Title: npp-1 (Nuclear Pore complex Protein) in Caenorhabditis elegans

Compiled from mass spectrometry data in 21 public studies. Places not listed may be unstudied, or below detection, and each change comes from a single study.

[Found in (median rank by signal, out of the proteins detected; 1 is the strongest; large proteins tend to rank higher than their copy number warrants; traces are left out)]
- gonad; rank 800 of 2500 (1 study)
- adult worm; rank 890 of 1900 (1 study)
- young adult; rank 1500 of 5200 (2 studies, 1100 to 1900)
- whole animal; rank 1600 of 5000 (3 studies, 1500 to 1700)
- whole body; rank 1700 of 5100 (4 studies, 1000 to 2500)
- whole organism; rank 1800 of 4100 (6 studies, 1100 to 2400)
- embryo; rank 1300 of 1900 (1 study)
- larva; rank 1900 of 3300 (1 study)

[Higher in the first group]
- adult day 10 vs adult day 5 — single whole adult Caenorhabditis elegans worms — 1.8× (n=10)
- L3 larvae (exiting dauer) vs dauer larvae — whole daf-2(e1370) mutant Caenorhabditis elegans larvae — 7.5× (n=3)
- day 15 vs day 1 of adulthood, wild type — whole adult C. elegans worms — 1.5× (n=4)

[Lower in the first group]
- daf-2(e1370) vs wild type, both at day 15 of adulthood — whole adult C. elegans worms — 2.4× (n=4)

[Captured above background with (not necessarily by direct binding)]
- DAF-16::TurboID pull-down vs control line pull-down, wild-type background — streptavidin pull-downs of biotinylated proteins from whole Caenorhabditis elegans animals — 26× (n=3)
- DAF-16::TurboID pull-down in daf-2(e1370) vs control line pull-down — streptavidin pull-downs of biotinylated proteins from whole Caenorhabditis elegans animals — 89× (n=3)
- TurboID::NPP-14 pull-down vs TurboID::PIE-1 3'UTR control — TurboID proximity-labelling pull-downs from adult Caenorhabditis elegans — 73× (n=3)

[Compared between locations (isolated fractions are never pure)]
- gonad vs intestine, single-worm tissue — Caenorhabditis elegans — 58× higher (n=6)
- gonad vs intestine, tissue pooled from five worms — Caenorhabditis elegans — 12× higher (n=4)